**CDC6 – Cell division control protein 6, Saccharomyces cerevisiae [P09119]**

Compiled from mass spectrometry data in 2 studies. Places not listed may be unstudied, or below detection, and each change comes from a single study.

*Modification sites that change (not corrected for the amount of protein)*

• T23 phosphorylation (P09119): rapamycin for 1 h vs untreated, in npr1 deletion cells [Saccharomyces cerevisiae cells grown in synthetic dextrose complete medium]: 1.7× lower (n=3)
• T23 phosphorylation (P09119): nitrogen starvation vs exponential growth, wild type [Saccharomyces cerevisiae wild-type cells grown in synthetic dextrose complete medium]: 6.2× lower (n=6)
• T7 phosphorylation (P09119): rapamycin for 1 h vs untreated, in npr1 deletion cells [Saccharomyces cerevisiae cells grown in synthetic dextrose complete medium]: 1.6× lower (n=3)
• T7 phosphorylation (P09119): nitrogen starvation vs exponential growth, wild type [Saccharomyces cerevisiae wild-type cells grown in synthetic dextrose complete medium]: 4.5× lower (n=6)